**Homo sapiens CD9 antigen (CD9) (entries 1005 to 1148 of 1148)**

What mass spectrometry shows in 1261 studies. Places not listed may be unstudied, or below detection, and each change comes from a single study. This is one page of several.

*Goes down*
* day 15 vs day 9 of differentiation, in human iPSC-derived NGN2-induced glial-free excitatory neurons (igNeurons) differentiated from iPSCs: 1.5x (n=3)
* day 7 of neuronal induction vs undifferentiated iPSCs, in human iPSC-derived cells carrying doxycycline-inducible NGN2, cultured feeder-free: 6.8x (n=3)
* day 14 of neuronal induction vs undifferentiated iPSCs, in human iPSC-derived cells carrying doxycycline-inducible NGN2, cultured feeder-free: 6.4x (n=3)
* iPSC 201B7 vs parental dermal fibroblasts, in human induced pluripotent stem cells 201B7 vs human dermal fibroblasts HDF1388 in culture: 2.7x (n=3)
* aneurysm tissue without thrombus vs control aorta, in infrarenal abdominal aorta tissue from human adults: 2.6x (n=5)
* lesional vs non-lesional skin of psoriasis patients, in laser-microdissected inner epidermis (excluding stratum corneum) of human skin biopsies: 1.8x (n=8)
* lesional psoriasis skin vs healthy control skin, in laser-microdissected inner epidermis (excluding stratum corneum) of human skin biopsies: 1.6x (n=8)
* TNFα and IL-1β stimulation (14 days) vs unstimulated, in small extracellular vesicles from the supernatant of human iPSC-derived astrocytes: 2.7x (n=5)
* day 60 vs day 5 of maturation, cTnC D65A mutant, in human iPSC-derived cardiomyocytes: quantified only in D65A day 5 (n=3)
* IFNγ plus LPS (48 h) vs untreated, in macrophages differentiated from human induced pluripotent stem cells: 2x (n=3)
* IL-4 (48 h) vs untreated, in macrophages differentiated from human induced pluripotent stem cells: 1.6x (n=3)
* day 5 vs day 0 of doxycycline-induced NGN3 differentiation, in human NGN3-inducible iPSC-derived neurons (NGN3m line) differentiated in culture: 1.6x (n=3)
* day 5 vs day 3 of doxycycline-induced NGN3 differentiation, in human NGN3-inducible iPSC-derived neurons (NGN3m line) differentiated in culture: 1.6x (n=3)
* day 7 of differentiation vs day 0 iPSCs, in human Ff-I01 iPSCs differentiated into hepatocyte-like cells in 2D culture: 1.6x (n=3)
* day 9 of differentiation vs day 0 iPSCs, in human Ff-I01 iPSCs differentiated into hepatocyte-like cells in 2D culture: 3x (n=3)
* day 11 of differentiation vs day 0 iPSCs, in human Ff-I01 iPSCs differentiated into hepatocyte-like cells in 2D culture: 3.9x (n=3)
* day 13 of differentiation vs day 0 iPSCs, in human Ff-I01 iPSCs differentiated into hepatocyte-like cells in 2D culture: 2x (n=3)
* basal-out suspension culture vs Matrigel culture, both in differentiation medium for 6 days, in human jejunal enteroids derived from adult stem cells: 1.7x (n=4)
* apical-out suspension culture vs Matrigel culture, both in differentiation medium for 6 days, in human jejunal enteroids derived from adult stem cells: 2.5x (n=4)
* pitavastatin plus GGPP vs pitavastatin alone, in BRAF-inhibitor resistant cells, in human K029A melanoma cells: 1.5x (n=3)
* differentiation day 3 (72 h) vs proliferating myoblasts (day -1), in immortalized human KM155C25 skeletal muscle satellite cells: 1.7x (n=3)
* differentiation day 4 (96 h) vs proliferating myoblasts (day -1), in immortalized human KM155C25 skeletal muscle satellite cells: 1.9x (n=3)
* hepatocellular carcinoma vs intrahepatic cholangiocarcinoma on normal liver, in fresh-frozen tumour tissue from patients with liver or bile duct cancers: 4.2x (n=6)
* lymphocyte-rich hepatocellular carcinoma vs adjacent normal tissue, in formalin-fixed paraffin-embedded liver tissue from patients with hepatocellular carcinoma: 1.7x (n=13)
* compound T (48 h) vs DMSO, in human LNCaP cells: 1.8x (n=3)
* lung tumor vs normal tumor-adjacent tissue, in lung tissue of non-small cell lung cancer patients: 1.6x (n=25)
* TGF-β1 (10 days) vs untreated, in human MCF10A cells: 3.6x (n=2)
* long-term estrogen deprivation vs parental regular medium, in human MCF7 breast cancer cells: 1.6x (n=3)
* CX-5461 (18 h) vs untreated, in human MDA-MB-231 breast cancer cells: 1.7x (n=5)
* BMH-21 (18 h) vs untreated, in human MDA-MB-231 breast cancer cells: 1.5x (n=5)
* CD44 siRNA knockdown vs control, in human MDA-MB-468 breast cancer cells: 1.3x (n=3)
* 100 nM crenolanib vs DMSO control, in extracellular vesicles secreted by human MOLM-14 acute myeloid leukemia cells: 1.4x (n=3)
* 10 nM crenolanib plus 50 nM HPI-1 vs DMSO control, in extracellular vesicles secreted by human MOLM-14 acute myeloid leukemia cells: 1.4x (n=3)
* interferon gamma (M1 polarisation) vs M-CSF-only control, in surface proteins of human monocyte-derived macrophages differentiated in culture from CD14+ blood monocytes: 7.6x (n=2)
* interleukin-4 (M2a polarisation) vs M-CSF-only control, in surface proteins of human monocyte-derived macrophages differentiated in culture from CD14+ blood monocytes: 2x (n=2)
* M1 polarization (LPS + IFN-gamma) vs M2 polarization (IL-4 + IL-13), in in vitro polarized macrophages derived from blood monocytes of healthy donors: 2.4x (n=3)
* baicalein vs control, both stimulated with TGF-β1, in human MRC-5 lung fibroblast cells: 1.7x (n=3)
* IGF1 supplementation vs none, day 3 of differentiation, in primary human myotubes differentiated in culture from skeletal muscle myoblasts in serum-free medium: 2.3x (n=4)
* IGF1 supplementation vs none, day 5 of differentiation, in primary human myotubes differentiated in culture from skeletal muscle myoblasts in serum-free medium: 2.3x (n=4)
* IGF1 supplementation vs none, day 7 of differentiation, in primary human myotubes differentiated in culture from skeletal muscle myoblasts in serum-free medium: 2.3x (n=4)
* IGF1 supplementation vs none, day 8 of differentiation, in primary human myotubes differentiated in culture from skeletal muscle myoblasts in serum-free medium: 2.3x (n=4); this study has 2 more such comparisons
* ONECUT2 induction with doxycycline vs uninduced, in human NCI-H510 small cell lung cancer cells with doxycycline-inducible ONECUT2: 1.6x (n=4)
* neural progenitor cells vs pluripotent stem cells, in neural progenitor cells differentiated from human induced pluripotent stem cells vs human induced pluripotent stem cells: quantified only in iPSC (n=6)
* sotorasib (3 days) vs DMSO, in human pancreatic ductal adenocarcinoma cells: 1.8x (n=3)
* signet ring carcinoma cells vs non-cancerous epithelial cells, in laser-microdissected cells from formalin-fixed prostate tissue of a patient with signet ring cell carcinoma: 1.6x (n=3)
* enlarged cells vs contact-inhibited cells, both in palbociclib for 6 days, in human RPE1 cells arrested in G1 with palbociclib: 1.4x (n=3)
* rosiglitazone vs DMSO (4 days), in in vitro differentiated human SGBS adipocytes: 1.6x (n=4)
* 10 µM TBBPA vs DMSO (4 days), in in vitro differentiated human SGBS adipocytes: 1.7x (n=4)
* 10 µM TBBPS vs DMSO (4 days), in in vitro differentiated human SGBS adipocytes: 1.9x (n=4)
* 10 µM TCBPA vs DMSO (4 days), in in vitro differentiated human SGBS adipocytes: 1.7x (n=4); this study has 2 more such comparisons
* differentiated vs undifferentiated, wild type, in human SH-SY5Y neuroblastoma cells: 2x (n=3)
* differentiation for 10 days vs undifferentiated, wild type, in human SH-SY5Y neuroblastoma cells: 1.8x (n=3)
* 7 days after wounding vs 1 day after wounding, in full-thickness skin biopsies from leg wounds of healthy older adults: 1.6x (n=14)
* MPP8 knockout vs non-targeting control, in human SK-N-BE2 neuroblastoma cells expressing Cas9: 1.8x (n=3)
* periprosthetic joint infection vs non-infectious arthroplasty failure, in sonicate fluid from arthroplasty components removed at revision surgery from people: 2.4x (n=24)
* 1 day vs 0 min of differentiation, in human pluripotent stem cells differentiating into cerebral organoids: 1.4x (n=4)
* 4 days vs 0 min of differentiation, in human pluripotent stem cells differentiating into cerebral organoids: 2x (n=4)
* 8 days vs 0 min of differentiation, in human pluripotent stem cells differentiating into cerebral organoids: 2.2x (n=4)
* EZH2 inhibitor vs DMSO, in human SU-DHL-6 diffuse large B cell lymphoma cells: 1.5x (n=4)
* DOT1L inhibitor plus EZH2 inhibitor vs DMSO, in human SU-DHL-6 diffuse large B cell lymphoma cells: 1.5x (n=4)
* M2-like polarization (IL-4 + IL-13) vs M0 macrophages, in PMA-differentiated human THP-1 macrophages: 1.6x (n=3)
* 2% DMSO vs N2B27 medium without DMSO, in human naive pluripotent stem cells differentiated in 2D culture toward trophectoderm: 1.5x
* U266 EVs vs MM.1s EVs, in extracellular vesicles from human U266 multiple myeloma cells vs extracellular vesicles from human MM.1s multiple myeloma cells: 2400x (n=3)
* TBXT-inhibiting DARPin D4 vs control DARPin E3_5, both with IGFBP3 knockout, in human UM-Chor1 chordoma cells expressing Cas9: 1.7x (n=3)
* CKD stage 5 vs healthy controls, in urine of adult people: 12x (n=6)
* CKD stage 5 vs CKD stage 1, in urine of adult people: 8.7x (n=9)
* recipients 4 weeks after transplantation vs donors before transplantation, in urine of people in living kidney transplantation: 3.8x (n=23)
* recipients 1 year after transplantation vs donors before transplantation, in urine of people in living kidney transplantation: 3.3x (n=4)
* MS chronic inactive lesion vs control white matter, in laser-microdissected formalin-fixed post-mortem human brain tissue: 7.7x (n=3)
* MS chronic inactive lesion vs MS periplaque white matter, in laser-microdissected formalin-fixed post-mortem human brain tissue: 5x (n=3)
* RAD23B siRNA vs non-targeting control siRNA, in etoposide-induced senescent cells, in human WI-38 fibroblasts made senescent by etoposide treatment: 1.8x (n=4)

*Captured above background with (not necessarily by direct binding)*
* FLAG-SPSB1 pull-down vs empty vector pull-down, in anti-FLAG pull-downs from human 293FT cells: quantified only in SPSB1 bait (n=4)
* CD9-TurboID vs cytosolic TurboID, 30 min biotin, in streptavidin pull-downs of biotinylated proteins from CD9-knockout human A549 lung epithelial cells: quantified only in CD9 uninfected 30 min (n=3)
* CD9-TurboID vs cytosolic TurboID, 60 min biotin, in streptavidin pull-downs of biotinylated proteins from CD9-knockout human A549 lung epithelial cells: quantified only in CD9 uninfected 60 min (n=3)
* CD9-TurboID vs cytosolic TurboID, 240 min biotin, in streptavidin pull-downs of biotinylated proteins from CD9-knockout human A549 lung epithelial cells: quantified only in CD9 uninfected 240 min (n=3)
* extracellular vesicles vs conditioned medium, in extracellular vesicles from primary human adipose-derived stem/stromal cells cultured in serum-free medium vs conditioned medium of primary human adipose-derived stem/stromal cells cultured in serum-free medium: quantified only in ASC vesicles (n=3)
* anti-PD-L1 proximity biotinylation pull-down vs IgG1 isotype control, in streptavidin pull-downs of surface proximity-biotinylated proteins from human BLM melanoma cells: 7.3x (n=3)
* furan-biotin BF with NBS oxidation vs DMSO only, in avidin pull-downs from cultured human epithelial cells surface-labelled on ice: quantified only in BF + NBS (n=3)
* furan-biotin BF6 with NBS oxidation vs DMSO only, in avidin pull-downs from cultured human epithelial cells surface-labelled on ice: quantified only in BF6 + NBS (n=3)
* extracellular vesicles vs conditioned medium, in extracellular vesicles from primary human dermal fibroblasts cultured in serum-free medium vs conditioned medium of primary human dermal fibroblasts cultured in serum-free medium: quantified only in DF vesicles (n=3)
* N-terminally FLAG-HA-tagged FAM98A pull-down vs parental cells without construct, in anti-FLAG pull-downs from human HEK Flp-In T-REx 293 cells: 2.2x (n=3)
* YnPal probe vs palmitic acid control, in NeutrAvidin pull-downs of clicked lipid-probe-labelled proteins from human HEK293T cells: 8.1x (n=2)
* with hydroxylamine vs without hydroxylamine, in acyl-biotin exchange pull-downs from human HEK293T cells: 5.5x (n=2)
* alk-16 labelling vs DMSO, both hydroxylamine eluted, in click chemistry streptavidin pull-downs (hydroxylamine eluted) from human HEK293T cells: quantified only in alk-16 (n=3)
* 3D spheroids (tumor-initiating cell enriched) vs 2D culture, in human L3.6pl pancreatic cancer cells: 1.3x (n=2)
* GFP-TSPN6 pull-down vs GFP alone, in anti-GFP pull-downs from human MCF-7 cells overexpressing GFP-tagged proteins vs anti-GFP pull-downs from human MCF-7 cells overexpressing GFP: 61x (n=4)
* galectin-9 IP vs isotype IgG IP, in anti-galectin-9 immunoprecipitates from human monocyte-derived dendritic cells vs anti-IgG isotype control immunoprecipitates from human monocyte-derived dendritic cells: quantified only in Gal9 IP (n=3)
* ZDHHC15(Y184G) vs wild-type ZDHHC15, both labelled with 20-cPr probe, in probe-labelled, click-enriched proteins from human PANC-1 cells overexpressing ZDHHC15: quantified only in Y184G mutant (n=4)
* surface-biotinylated capture vs control capture, hypoxia, in streptavidin pull-downs from patient-derived glioblastoma culture U3017MG: quantified only in Surface hypoxia (n=3)
* endocytosed biotinylated capture vs control capture, hypoxia, in streptavidin pull-downs from patient-derived glioblastoma culture U3017MG: quantified only in Endocytosed hypoxia (n=3)
* surface biotinylation pull-down vs non-biotinylated control, in KMT2A-rearranged B-cell precursor acute lymphoblastic leukemia patient-derived xenograft cells isolated from spleens of NSG mice: quantified only in Biotinylated (n=11)
* PP-2 probe (5 µM) vs null probe (20 µM), in biotin-azide Neutravidin pull-downs of photo-crosslinked probe-labelled proteins from human SJSA-1 cells: 2.6x (n=4)
* basolateral biotinylated pull-down vs non-biotinylated background, in NeutrAvidin pull-downs from polarized human T84 cell monolayers on transwell inserts: 49x (n=4)
* biotin-labelled surface pull-down vs no-biotin control, in surface-biotinylated proteins from human U-87 MG glioblastoma cells: quantified only in U87 biotin (n=3)

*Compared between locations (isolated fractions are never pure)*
* adipocyte-fraction EVs vs stromal vascular fraction EVs, in Homo sapiens extracellular vesicles: 2.9x lower (n=11)
* EV-rich SEC fraction vs bulk protein SEC fraction, in Homo sapiens ascites: 100x higher (n=12)
* extracellular vesicles vs neat plasma, in Homo sapiens blood plasma: 31x higher (n=2, technical repeats)
* density fraction 8 vs fraction 1, in extracellular vesicles isolated by density gradient from postmortem brain tissue of individuals with Alzheimer's disease: 1.8x lower (n=5)
* immune-enriched vs tumor-enriched cellular neighborhood, in archival FFPE triple-negative breast cancer tissue, laser-microdissected cellular neighborhoods: 1.7x lower (n=4)
* P2 subpopulation vs unfractionated bulk sEVs, in Homo sapiens cardiac progenitor cells extracellular vesicles: 3.9x higher (n=4)
* P1 vs P2 subpopulation, in small extracellular vesicles from human cardiac progenitor cell cultures, SEC-separated: 2.7x lower (n=4)
* P3 vs P2 subpopulation, in small extracellular vesicles from human cardiac progenitor cell cultures, SEC-separated: 3.1x lower (n=4)
* membrane/organelle fraction vs cytosol, resting cells, in Homo sapiens CD4+ T cells: 3.1x higher (n=3)
* cultured fibroblasts vs cultured keratinocytes, in Homo sapiens: 5.8x lower (n=5)
* exomeres vs extracellular vesicle pellet, 2D culture, in conditioned medium of human DiFi colorectal cancer cells: 3.5x lower (n=3)
* supermeres vs extracellular vesicle pellet, 2D culture, in conditioned medium of human DiFi colorectal cancer cells: quantified only in EV pellet 2D (n=3)
* supermeres vs extracellular vesicle pellet, 3D culture, in conditioned medium of human DiFi colorectal cancer cells: quantified only in EV pellet 3D (n=3)
* non-vesicular fraction vs small EVs, in conditioned medium of human DiFi colorectal cancer cells grown in a 3D hollow-fiber bioreactor: 5.5x lower (n=4)
* embryonic stem cells vs foreskin fibroblasts, in Homo sapiens: 3.1x lower (n=3)
* fibroblasts vs embryonic stem cells, in Homo sapiens: 3.2x lower (n=3)
* fibroblastic foci vs IPF alveoli, in laser-capture microdissected formalin-fixed lung tissue from humans: 4.3x higher (n=12)
* fibroblasts vs iPSCs, in Homo sapiens: 2.5x higher (n=3)
* foreskin fibroblasts vs H9 embryonic stem cells, in Homo sapiens: 1.8x higher (n=3)
* foreskin fibroblasts vs HS980 embryonic stem cells, in Homo sapiens: 1.4x higher (n=3)
* nuclear vs cytoplasmic fraction, mock-infected, in Homo sapiens foreskin fibroblasts: 3.7x lower (n=3)
* HBMEC/ciB vs hCMEC/D3 plasma membrane, in Homo sapiens plasma membrane: 1.5x higher (n=3)
* plasma membrane vs crude membrane in hCMEC/D3 cells, in Homo sapiens hCMEC/D3 cells: 1.6x higher (n=3)
* immortalized HCMEC/D3 cells vs primary HBMVEC, in Homo sapiens: 2.7x lower (n=3)
* nuclear fraction vs cytoplasmic fraction, in Homo sapiens HEK293F cells: quantified only in cytoplasm input (n=4)
* HepG2 cells vs PH5CH hepatocytes, in Homo sapiens: 15x lower (n=3)
* HLE cells vs PH5CH hepatocytes, in Homo sapiens: 2.5x higher (n=3)
* HUVECs vs iPSCs, in Homo sapiens: 11x higher (n=3)
* hiPS cells vs HEK293 cells, both carrying inducible KRAB-dCas9, in Homo sapiens: 26x higher (n=3)
* KURAMOCHI vs CAOV3 cells, in Homo sapiens: 2.9x lower (n=6)
* CD44-negative GLAST-negative oligodendrocyte-like cells vs CD44-positive GLAST-positive astrocyte-like cells, in sorted cells of the IDH1-mutant astrocytoma-derived line LGG275 after growth factor withdrawal: 2.2x higher (n=3)
* MDA-MB-231 exosomes vs MCF7 exosomes, in Homo sapiens extracellular vesicles: 6.2x lower (n=4)
* MoVes vs small EVs, in extracellular vesicles from human MDA-MB-231 breast cancer cells: 2.5x lower (n=3)
* extracellular vesicle fraction vs soluble factor fraction, in serum-free conditioned medium of human MRC5 lung fibroblasts: 22x higher (n=5)
* stroma vs tumor epithelium, in Homo sapiens: 1.6x higher (n=15)
* large EVs vs small EVs, both from non-demented controls, in Homo sapiens prefrontal cortex: 3.3x lower (n=3, technical repeats)
* RKO cells vs iPSCs, in Homo sapiens: 2.6x higher (n=3)
* RS4;11 B-ALL cells vs EBV B lymphoblastoid cells, in Homo sapiens cell surface: 120x higher (n=3)
* SCC-25 cells vs HSC-6 cells, in Homo sapiens: 2x higher (n=3)
* skull vs pelvis, in Homo sapiens: 2.9x higher (n=15)
* skull vs vertebra, in Homo sapiens: 2x higher (n=15)
* small extracellular vesicles vs cell lysate, in human SW480 colorectal cancer cells: 52x higher (n=3)
* large extracellular vesicles vs cell lysate, in human SW480 colorectal cancer cells: 16x higher (n=3)
* small membrane-bound remnants vs cell lysate, in human SW480 colorectal cancer cells: 6.1x higher (n=3)
* small extracellular vesicles vs cell lysate, in human SW620 colorectal cancer cells: 49x higher (n=3)
* large extracellular vesicles vs cell lysate, in human SW620 colorectal cancer cells: 26x higher (n=3)
* small membrane-bound remnants vs cell lysate, in human SW620 colorectal cancer cells: 11x higher (n=3)
* fibroblast-like synoviocytes vs mesenchymal stromal cells, in Homo sapiens: 16x higher (n=5)
* extracellular vesicles vs whole cell lysate, in Homo sapiens trophectoderm stem cells: 20x higher (n=6)
* white matter vs cortex in control brain, in laser-microdissected formalin-fixed post-mortem human brain tissue: 11x higher (n=3)